**Protein content of wild-type N2 Caenorhabditis elegans whole worms [1-286 of 6006]**

Whole wild-type N2 Caenorhabditis elegans were lysed and digested, and their proteins were measured by label-free LC-MS/MS. The sample covers all tissues of the animal, including muscle, intestine and germline.

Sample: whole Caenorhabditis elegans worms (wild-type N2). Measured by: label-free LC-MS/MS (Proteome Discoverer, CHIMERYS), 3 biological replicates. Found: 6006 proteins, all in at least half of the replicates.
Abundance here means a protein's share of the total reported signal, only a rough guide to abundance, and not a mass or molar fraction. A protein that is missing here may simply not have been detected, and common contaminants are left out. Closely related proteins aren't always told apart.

gene name	description	share (ppm)
vit-5	Vitellogenin-5	25000
unc-54	Myosin-4	24000
vit-2	Vitellogenin-2	23000
vit-6	Vitellogenin-6	17000
ahcy-1	Adenosylhomocysteinase	13000
eef-2	Elongation factor 2	12000
eef-1A.1	Elongation factor 1-alpha	12000
unc-15	Paramyosin	12000
ant-1.1	ADP/ATP translocase	12000
hsp-1	Heat shock protein hsp-1	9000
atp-1	ATP synthase subunit alpha, mitochondrial	9000
hsp-90	Heat shock protein 90	7700
atp-2	ATP synthase subunit beta, mitochondrial	7600
rps-4	Small ribosomal subunit protein eS4	7500
far-2	Fatty-acid and retinol-binding protein 2	5900
rpl-3	Large ribosomal subunit protein uL3	5700
rps-3	Small ribosomal subunit protein uS3	5700
rpl-4	Large ribosomal subunit protein uL4	5700
rpl-7A	Large ribosomal subunit protein eL8	5600
rpl-18	Large ribosomal subunit protein eL18	5200
rpl-7	Large ribosomal subunit protein uL30	5100
rack-1	Small ribosomal subunit protein RACK1	4900
rps-9	Small ribosomal subunit protein uS4	4700
vgln-1	ViGiLN homolog	4700
rpl-5	Large ribosomal subunit protein uL18	4700
hsp-60	Chaperonin homolog Hsp-60, mitochondrial	4500
rps-3A	Small ribosomal subunit protein eS1	4500
pdi-2	Protein disulfide-isomerase 2	4400
rps-2	Small ribosomal subunit protein uS5	4400
lev-11	Tropomyosin	4400
tct-1	Translationally-controlled tumor protein homolog	4100
vit-4	Vitellogenin-4	4000
rps-7	Small ribosomal subunit protein eS7	3900
rpl-13	Large ribosomal subunit protein eL13	3900
rps-18	40S ribosomal protein S18	3800
eef-1G	Probable elongation factor 1-gamma	3800
gdh-1	Glutamate dehydrogenase	3700
rps-0	Small ribosomal subunit protein uS2	3700
par-5	14-3-3-like protein 1	3600
rpl-10L	Large ribosomal subunit protein uL16	3600
rpl-32	60S ribosomal protein L32	3600
vha-13	V-type proton ATPase catalytic subunit A	3500
tbb-2	Tubulin beta-2 chain	3500
F46H5.3	Probable arginine kinase F46H5.3	3500
rps-6	Small ribosomal subunit protein eS6	3400
gpd-1	Glyceraldehyde-3-phosphate dehydrogenase 1	3400
rpl-17	Large ribosomal subunit protein uL22	3400
myo-3	Myosin-3	3300
mlc-3	Myosin, essential light chain	3300
tba-1	Tubulin alpha chain	3300
alh-8	Probable methylmalonate-semialdehyde/malonate-semialdehyde dehydrogenase [acylating], mitochondrial	3200
rpl-26	Large ribosomal subunit protein uL24	3200
rpl-6	Large ribosomal subunit protein eL6	3200
rpl-28	Large ribosomal subunit protein eL28	3200
mdh-2	Malate dehydrogenase, mitochondrial	3100
rplp-0	Large ribosomal subunit protein uL10	3100
his-41	Probable histone H2B 3	3000
rps-8	Small ribosomal subunit protein eS8	2900
rpl-8	Large ribosomal subunit protein uL2	2900
aldo-2	Fructose-bisphosphate aldolase 2	2900
vdac-1	Probable voltage-dependent anion-selective channel	2900
rpl-35A	Large ribosomal subunit protein eL33	2800
rps-16	Small ribosomal subunit protein uS9	2800
far-1	Fatty-acid and retinol-binding protein 1	2700
dct-16	DAF-16/FOXO Controlled, germline Tumor affecting	2700
anc-1	Nuclear anchorage protein 1	2700
hsp-3	Heat shock 70 kDa protein C	2600
rpl-18A	Large ribosomal subunit protein eL20	2600
inf-1	Eukaryotic initiation factor 4A	2500
ifb-2	Intermediate filament protein ifb-2	2500
tsn-1	Staphylococcal nuclease domain-containing protein	2500
rpl-9	Large ribosomal subunit protein uL6	2400
myo-2	Myosin-2	2400
mlc-1	Myosin regulatory light chain 1	2400
sams-1	Probable S-adenosylmethionine synthase 1	2400
rpl-35	Large ribosomal subunit protein uL29	2400
rpl-14	60S ribosomal protein L14	2400
rps-5	Small ribosomal subunit protein uS7	2400
rps-13	Small ribosomal subunit protein uS15	2300
rpl-10a	Large ribosomal subunit protein uL1	2300
tkt-1	Transket_pyr domain-containing protein	2300
rps-22	Ribosomal Protein, Small subunit	2300
rpl-21	Large ribosomal subunit protein eL21	2300
clik-1	CaLponIn-liKe proteins	2300
CELE_W08E12.7	Peptidase_M24 domain-containing protein	2200
sca-1	Calcium-transporting ATPase	2200
unc-87	Protein unc-87	2200
enol-1	Enolase	2200
rps-11	40S ribosomal protein S11	2100
rpl-36	Large ribosomal subunit protein eL36	2100
aco-2	Probable aconitate hydratase, mitochondrial	2100
crt-1	Calreticulin	2100
mel-32	Serine hydroxymethyltransferase	2100
icd-1	Transcription factor BTF3 homolog	2000
CELE_F01G4.6	Phosphate carrier protein, mitochondrial	2000
pdi-3	Protein disulfide-isomerase	2000
pdi-1	Protein disulfide-isomerase 1	2000
cts-1	Probable citrate synthase, mitochondrial	2000
myo-1	Myosin-1	2000
his-71	Histone H3.3 type 1	2000
acdh-1	Acyl CoA DeHydrogenase	2000
vha-12	V-type proton ATPase subunit B 1	2000
fasn-1	Carrier domain-containing protein	2000
pck-2	phosphoenolpyruvate carboxykinase (GTP)	1900
rpl-34	60S ribosomal protein L34	1900
hsp-6	Heat shock protein hsp-6	1900
vha-8	V-type proton ATPase subunit E	1900
rpl-12	Large ribosomal subunit protein uL11	1900
eat-6	Sodium/potassium-transporting ATPase subunit alpha	1900
pygl-1	Alpha-1,4 glucan phosphorylase	1900
rps-14	Small ribosomal subunit protein uS11	1900
rpl-19	Large ribosomal subunit protein eL19	1800
CELE_Y69A2AR.18	ATP synthase subunit gamma	1800
ifb-1	Intermediate filament protein ifb-1	1800
rpl-27	Large ribosomal subunit protein eL27	1800
rpl-24	Large ribosomal subunit protein eL24	1800
pmt-2	Phosphoethanolamine N-methyltransferase 2	1800
ketn-1	Kettin homolog	1800
lbp-6	Fatty acid-binding protein homolog 6	1800
atp-5	ATP synthase subunit d, mitochondrial	1800
cgh-1	ATP-dependent RNA helicase cgh-1	1800
his-1	Histone H4	1800
ndk-1	Nucleoside diphosphate kinase	1700
ech-6	Probable enoyl-CoA hydratase, mitochondrial	1700
rpl-15	Large ribosomal subunit protein eL15	1700
rps-20	40S ribosomal protein S20	1700
pab-1	Polyadenylate-binding protein	1700
idh-1	Isocitrate dehydrogenase	1700
chc-1	Probable clathrin heavy chain 1	1600
rpl-11.2	Large ribosomal subunit protein uL5B	1600
sec-61.a	Plug_translocon domain-containing protein	1600
npa-1	Nematode Polyprotein Allergen related	1600
eef-1B.2	Probable elongation factor 1-beta/1-delta 2	1600
unc-22	Twitchin	1600
prdx-2	Peroxiredoxin prdx-2	1600
fln-1	Calponin-homology (CH) domain-containing protein	1600
mdh-1	Malate dehydrogenase, cytoplasmic	1600
rps-17	Small ribosomal subunit protein eS17	1600
CELE_Y37E3.8	60S ribosomal protein L27a	1600
atp-3	ATP synthase subunit O, mitochondrial	1500
ucr-1	Cytochrome b-c1 complex subunit 1, mitochondrial	1500
vit-1	Vitellogenin-1	1500
rps-10	S10_plectin domain-containing protein	1500
cdc-48.2	Transitional endoplasmic reticulum ATPase homolog 2	1500
rps-19	Small ribosomal subunit protein eS19	1500
rbm-3.2	RRM domain-containing protein	1500
rps-23	Small ribosomal subunit protein uS12	1500
aco-1	Cytoplasmic aconitate hydratase	1400
act-5	Actin	1400
lfi-1	Lin-5 (Five) Interacting protein	1400
asb-2	ATP synthase F(0) complex subunit B2, mitochondrial	1400
rps-26	Small ribosomal subunit protein eS26	1400
ced-4	Cell death protein 4	1400
alh-1	Aldedh domain-containing protein	1400
F27D4.1	Probable electron transfer flavoprotein subunit alpha, mitochondrial	1400
rps-28	Small ribosomal subunit protein eS28	1400
cyn-7	Peptidyl-prolyl cis-trans isomerase 7	1300
rpl-30	60S ribosomal protein L30	1300
dim-1	Disorganized muscle protein 1	1300
ubq-1	Polyubiquitin-A	1300
lea-1	Plant Late Embryo Abundant (LEA) related	1300
enpl-1	Endoplasmin homolog	1300
vig-1	HABP4_PAI-RBP1 domain-containing protein	1300
icd-2	Nascent polypeptide-associated complex subunit alpha	1300
nol-56	Nucleolar protein 56	1300
lmn-1	Lamin-1	1300
adk-1	Adenosine kinase	1300
rpl-31	Large ribosomal subunit protein eL31	1300
cogc-2	Conserved oligomeric Golgi complex subunit 2	1200
cct-3	T-complex protein 1 subunit gamma	1200
rpl-22	Large ribosomal subunit protein eL22	1200
nol-58	Nop domain-containing protein	1200
cct-8	T-complex protein 1 subunit theta	1200
cct-6	T-complex protein 1 subunit zeta	1200
kat-1	Acetyl-CoA acetyltransferase homolog, mitochondrial	1200
hsp-110	Heat shock protein 110	1200
ola-1	Obg-like ATPase 1	1200
mrpl-42	Mitochondrial Ribosomal Protein, Large	1200
fib-1	rRNA 2'-O-methyltransferase fibrillarin	1200
glp-4	Valine--tRNA ligase	1100
ifc-2	Intermediate filament protein ifc-2	1100
sip-1	Stress-induced protein 1	1100
his-57	Histone H2A	1100
rpl-13A	Large ribosomal subunit protein uL13	1100
cct-5	T-complex protein 1 subunit epsilon	1100
adh-5	Alcohol dehydrogenase class-3	1100
nap-1	Nucleosome Assembly Protein	1100
icl-1	Bifunctional glyoxylate cycle protein	1100
rps-25	Small ribosomal subunit protein eS25	1100
car-1	Protein LSM14 homolog car-1	1100
nmy-2	Non-muscle MYosin	1100
pam-1	Puromycin-sensitive aminopeptidase	1100
imb-3	Importin N-terminal domain-containing protein	1100
tald-1	Transaldolase	1100
unc-27	Troponin I 2	1100
mup-2	Troponin T	1100
egl-45	Eukaryotic translation initiation factor 3 subunit A	1100
rps-24	40S ribosomal protein S24	1000
htz-1	Histone H2A.V	1000
cyn-5	Peptidyl-prolyl cis-trans isomerase 5	1000
cyn-3	Peptidyl-prolyl cis-trans isomerase 3	1000
ech-1.2	Enoyl-CoA Hydratase	1000
acaa-2	ACetyl-CoA Acyltransferase 2 homolog	1000
prmt-1	Protein arginine N-methyltransferase 1	1000
rpl-36A	Large ribosomal subunit protein eL42	1000
cey-3	CSD domain-containing protein	990
pyk-1	Pyruvate kinase	990
C07D8.6	Aldo_ket_red domain-containing protein	990
hphd-1	Hydroxyacid-oxoacid transhydrogenase, mitochondrial	980
rpl-23A.1	Large ribosomal subunit protein uL23A	980
pgk-1	Probable phosphoglycerate kinase	980
cct-2	T-complex protein 1 subunit beta	970
rpl-23	Large ribosomal subunit protein uL14	950
alh-9	Putative aldehyde dehydrogenase family 7 member A1 homolog	940
pud-2.1	Protein Up-regulated in Daf-2(Gf)	940
vab-10	GAR domain-containing protein	940
dhc-1	Dynein heavy chain, cytoplasmic	930
prdx-3	Probable peroxiredoxin prdx-3	930
gcn-1	TOG domain-containing protein	920
lec-2	Galectin	910
cey-2	CSD domain-containing protein	910
ifa-1	Intermediate filament protein ifa-1	900
calu-1	CALUmenin (Calcium-binding protein) homolog	890
C28H8.3	Uncharacterized helicase C28H8.3	890
rps-30	40S ribosomal protein S30	880
aars-2	Alanine--tRNA ligase, cytoplasmic	870
pcca-1	Propionyl-CoA carboxylase alpha chain, mitochondrial	870
pud-1.2	PUD1_2 domain-containing protein	870
puf-12	Pumilio domain-containing protein 12	860
hel-1	Spliceosome RNA helicase DDX39B homolog	860
suca-1	Succinate--CoA ligase [ADP-forming] subunit beta, mitochondrial	860
nex-1	Annexin	850
asp-1	Aspartic protease 1	850
rpl-23A.2	Large ribosomal subunit protein uL23B	850
pod-2	acetyl-CoA carboxylase	850
pyc-1	Pyruvate carboxylase 1	840
lbp-2	Fatty acid-binding protein homolog 2	840
let-805	Myotactin form B	840
vit-3	Vitellogenin-3	830
unc-89	Muscle M-line assembly protein unc-89	830
dars-1	Aspartate--tRNA ligase, cytoplasmic	820
pfn-1	Profilin-1	810
mai-2	ATPase inhibitor mai-2, mitochondrial	810
rps-15	Small ribosomal subunit protein uS19	810
vha-15	Probable V-type proton ATPase subunit H 2	800
F37C4.5	Protein F37C4.5	800
CELE_R04F11.2	ATP synthase subunit e, mitochondrial	800
rplp-2.1	Large ribosomal subunit protein P2	800
ssb-1	Sjogren Syndrome antigen B homolog	790
cct-1	T-complex protein 1 subunit alpha	790
cct-7	T-complex protein 1 subunit eta	780
ears-1	glutamate--tRNA ligase	780
cey-4	CSD domain-containing protein	780
idha-1	Probable isocitrate dehydrogenase [NAD] subunit alpha, mitochondrial	780
eef-1B.1	Probable elongation factor 1-beta/1-delta 1	770
ttr-16	Transthyretin-like protein 16	760
exc-15	Aldo_ket_red domain-containing protein	760
ogdh-1	2-oxoglutarate dehydrogenase, mitochondrial	750
vha-11	V-type proton ATPase subunit C	750
CELE_F23C8.5	Electron transfer flavoprotein subunit beta	750
rps-21	Small ribosomal subunit protein eS21	750
gtbp-1	Ras GTPase-activating protein-binding protein gtbp-1	740
clu-1	Clustered mitochondria protein homolog	730
cpn-3	Calponin-homology (CH) domain-containing protein	720
fum-1	Probable fumarate hydratase, mitochondrial	720
plp-1	Transcriptional activator plp-1	700
ftt-2	14-3-3-like protein 2	700
nmy-1	Non-muscle MYosin	690
rpn-3	26S proteasome non-ATPase regulatory subunit 3	690
cyn-1	Peptidyl-prolyl cis-trans isomerase 1	690
mua-6	Intermediate filament protein ifa-2	680
pdha-1	Pyruvate dehydrogenase E1 component subunit alpha	680
mca-3	Calcium-transporting ATPase	670
tars-1	Threonine--tRNA ligase, cytoplasmic	670
sdha-1	Succinate dehydrogenase [ubiquinone] flavoprotein subunit, mitochondrial	670
iff-1	Eukaryotic translation initiation factor 5A-1	670
tnt-2	TropoNin T	670
nuo-5	NADH-ubiquinone oxidoreductase 75 kDa subunit, mitochondrial	660
qars-1	Probable glutamine--tRNA ligase	660
gldc-1	Glycine cleavage system P protein	660
acp-6	ACid Phosphatase family	650
dkc-1	Putative H/ACA ribonucleoprotein complex subunit 4	650
phb-2	Mitochondrial prohibitin complex protein 2	650
hrpr-1	Heterogeneous nuclear RibonucleoProtein (HnRNP) R homolog	650
CELE_ZC247.1	63 kDa sperm flagellar membrane protein	650
pgl-1	Guanyl-specific ribonuclease pgl-1	650

Yolk proteins (vitellogenins VIT-2, VIT-5, VIT-6) and body-wall muscle proteins such as myosin UNC-54 and paramyosin UNC-15 sit at the top, as expected for adult hermaphrodites producing eggs. Below them come translation factors, ribosomal proteins, chaperones and mitochondrial ATP synthase subunits.